Glycine max SOYAP2 (Aspartic proteinase)

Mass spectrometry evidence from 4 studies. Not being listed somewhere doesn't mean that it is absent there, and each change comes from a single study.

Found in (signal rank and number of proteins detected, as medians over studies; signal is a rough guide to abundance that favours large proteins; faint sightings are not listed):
  root — rank 1100 of 5500 (1 study)
  radicle — rank 1100 of 3100 (1 study)
  alternative protein food — rank 1300 of 4300 (1 study)
  tofu — rank 770 of 1300 (1 study)
  miso (microbial community with Glycine max) — rank 760 of 1200 (1 study)

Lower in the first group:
  flooding (2 days) vs non-flooded, in wild type [roots including hypocotyl of 4-day-old soybean seedlings, cultivar Enrei]: 1.9× (n=3)
  flooding (2 days) vs non-flooded, in mutant line [roots including hypocotyl of 4-day-old soybean seedlings, flooding-tolerant mutant line]: 2.2× (n=3)